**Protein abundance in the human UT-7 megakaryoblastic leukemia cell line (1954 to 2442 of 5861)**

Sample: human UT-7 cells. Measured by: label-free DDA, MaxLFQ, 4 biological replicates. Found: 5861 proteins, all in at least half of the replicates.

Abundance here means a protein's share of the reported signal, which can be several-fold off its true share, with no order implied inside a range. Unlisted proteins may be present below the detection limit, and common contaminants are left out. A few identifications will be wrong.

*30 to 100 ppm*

- AAAS
- AAMP
- AARSD1
- ABCC4
- ABCD3
- ABI1
- ACBD6
- ACOX1
- ACTBL2
- AFG2A
- AGFG1
- AGL
- AGO2
- AGPAT5
- AKAP1
- AKAP8L
- AKAP9
- APBB1IP
- APOBEC3C
- ARFGAP1
- ARHGAP17
- ARHGAP18
- ARHGAP4
- ARIH1
- ARMT1
- ARPC5L
- ASH2L
- ASL
- ASMTL
- ATP5MK
- ATP6V0A2
- ATP6V1H
- ATRIP
- ATXN2
- BAG3
- BAZ1A
- BCAP29
- BCAT2
- BMP2K
- BNIP1
- BOD1L1
- BPNT1
- BRAT1
- BTAF1
- BUD31
- C19orf53
- CA8
- CCDC12
- CCDC22
- CCDC6
- CCDC88A
- CD38
- CDC27
- CDK2
- CDK4
- CDK5
- CDK5RAP3
- CDKN2AIP
- CELF1
- CFDP1
- CHD1
- CHID1
- CIP2A
- CISD1
- CKAP2
- CLASP1
- CLCC1
- CLPP
- CNOT9
- CNPY3
- COA7
- COPS6
- COPS7B
- COPZ1
- COX6C
- CPT2
- CROCC
- CSNK1A1/CSNK1A1L
- CSTF1
- CSTF2
- CSTF2T
- CTBP2
- CUL5
- CUX1
- CWC15
- CWC22
- CWC27
- CWF19L1
- DAD1
- DAP
- DAP3
- DBI
- DCAF13
- DCUN1D1
- DCUN1D5
- DDX10
- DDX41
- DDX51
- DDX56
- DEF6
- DERA
- DHFR
- DHX36
- DHX38
- DIABLO
- DIDO1
- DIMT1
- DLGAP5
- DNAJA3
- DNAJB6
- DNAJC10
- DNAJC13
- DOK3
- DPF2
- DPH5
- DPM1
- DRG2
- DUSP23
- DYNLRB1
- DYRK1A
- EEFSEC
- EIF2AK2
- EIF2B4
- EIF2B5
- ELP2
- EMG1
- EMP3
- ENOPH1
- ENY2
- ERCC2
- ETHE1
- ETV6
- EXOC2
- EXOC3
- EXOC7
- F5H0B0
- FAM136A
- FAM162A
- FAM50A
- FKBP15
- FLAD1
- FTH1
- GABARAPL2
- GABPA
- GALE
- GALK1
- GATAD2B
- GCDH
- GCLC
- GEMIN4
- GFUS
- GGCT
- GIT1
- GIT2
- GLA
- GLRX
- GLRX5
- GMPPA
- GNA13
- GNAQ
- GNAS
- GNPAT
- GNPDA1
- GOLGA2
- GOLPH3
- GPATCH4
- GPHN
- GPKOW
- GPSM1
- GPX1
- GRIPAP1
- GSE1
- GSN
- GTF2B
- GTF2F1
- GTF3C1
- GTF3C4
- GTPBP1
- H0YIV9, Glutamyl-tRNA(Gln) amidotransferase subunit C, mitochondrial
- HCCS
- HDGFL2
- HIBCH
- HMGB3
- HMGCS1
- HNRNPH2
- HSDL2
- HSPA4L
- HSPBP1
- HTRA2
- IFI16
- IFITM3
- IKBIP
- IKZF1
- ILVBL
- INF2
- INTS1
- INTS13
- INTS4
- ISOC1
- ISY1
- ITGB2
- KIF14
- KIF2A
- KPNA6
- KYAT3
- LACTB2
- LAMTOR5
- LARP4
- LARP7
- LAS1L
- LDB1
- LRCH3
- LRCH4
- LSG1
- LSM3
- LSM4
- LSM6
- LSM8
- LSS
- LTV1
- MAD2L1
- MAGED2
- MAGT1
- MAP2K3
- MAP3K7
- MAP7
- MAP7D1
- MAPKAPK2
- MAPRE2
- MAVS
- MBD3
- MCCC1
- MCFD2
- MCRIP1
- METTL13
- MFN2
- MICOS13
- MIX23
- MORF4L1
- MRPL1
- MRPL15
- MRPL38
- MRPL45
- MRPL50
- MRPS2
- MRPS22
- MRPS23
- MRPS27
- MRPS5
- MRPS9
- MTA1
- MTMR12
- MTSS1
- MTX2
- NADK2
- NAE1
- NCOA5
- NCOR1
- NCSTN
- NDUFA10
- NDUFA13
- NDUFA8
- NDUFAF2
- NDUFV3
- NECAP2
- NEDD4
- NEK9
- NELFCD
- NFS1
- NIP7
- NLRC3
- NMD3
- NOB1
- NT5C2
- NTPCR
- NUBP2
- NUCB1
- NUCKS1
- NUDCD2
- NUP35
- NUP37
- NUP88
- OGFOD1
- ORC2
- OSGEP
- OXA1L
- PAK1IP1
- PARN
- PBDC1
- PBRM1
- PCID2
- PDCD2L
- PDCL3
- PDHX
- PEF1
- PEX14
- PEX19/DCAF8
- PFDN4
- PGP
- PGRMC2
- PHF3
- PIR
- PLCB3
- PLCG1
- POFUT1
- POGZ
- POLDIP2
- POLR1E
- POLR2C
- POLR2E
- PPAN
- PPME1
- PPP1CB
- PPP1R14A
- PPP1R2/PPP1R2B
- PPP2R1B
- PPP4R1
- PPP4R2
- PPP4R3A
- PPP6C
- PRCC
- PRCP
- PRIM1
- PRIM2
- PRKAG1
- PRKAR2A
- PRKRA
- PRMT3
- PRPF38A
- PSMD5
- PSME3IP1
- PTGS1
- PTK2B
- PTPN12
- PTPN2
- PUS1
- PYCR1
- PYCR2
- QKI
- RAB21
- RABEP1
- RASGRP2
- RBM12B
- RBM22
- RBM34
- RBM42
- RBM6
- RCOR1
- RECQL5
- RELA
- REPS1
- RFC1
- RIOK1
- RNASEH2A
- RNASEH2B
- RNASET2
- RNMT
- RPF2
- RPP40
- RREB1
- RRM2
- RRP9
- RSF1
- RTF2
- SACM1L
- SBNO1
- SCAF11
- SCAMP2
- SCPEP1
- SDF2L1
- SDF4
- SEC11A
- SEC23A
- SEC24A
- SEH1L
- SEL1L
- SEPHS1
- SETD3
- SETX
- SH3BP1
- SH3GLB2
- SLC12A6
- SLC25A11
- SLC25A22
- SLC29A1
- SLFN11
- SMARCB1
- SMNDC1
- SMPD4
- SMYD5
- SNRNP35
- SNX12
- SNX9
- SPART
- SPCS3
- SPG7
- SQSTM1
- SSBP3
- SSR3
- SSU72
- STAT5B
- STK24
- STK38
- STRBP
- SUGP2
- SURF6
- SYAP1
- SYK
- SYNE1
- SYPL1
- TACC1
- TAOK3
- TBC1D4
- TBK1
- TBL2
- TERF2IP
- TESC
- TEX10
- TFIP11
- THOC6
- THYN1
- TIA1
- TLE3
- TM9SF3
- TMA7
- TMCO1
- TMED5
- TMEM205
- TMEM214
- TMX2
- TOR1AIP2
- TP53RK
- TPM1
- TPMT
- TRAF2
- TRAPPC3
- TSC22D4
- TSFM
- TSG101
- TST
- TUBB4A
- TUBGCP2
- TUBGCP3
- TXLNG
- TXN2
- TXNDC9
- UBA3
- UBA5
- UBAC1
- UBAP2
- UBASH3B
- UBE2L6
- UBE2S
- UBE4A
- UBLCP1
- UBR7
- UFD1
- UFM1
- UPF3B
- URI1
- USP8
- UTP15
- UTP18
- UTP4
- VAMP3
- VCPIP1
- VIRMA
- VPS13A
- VPS26B
- VPS4A
- WAC
- WAS
- WASHC2A
- WDR18
- WDR33
- WDR74
- WDR75
- WDR82
- WIZ
- YOD1
- YTHDC1
- ZC3H14
- ZC3H18
- ZC3H4
- ZC3H7A
- ZC3HC1
- ZCCHC8
- ZMYND8
- ZNRD2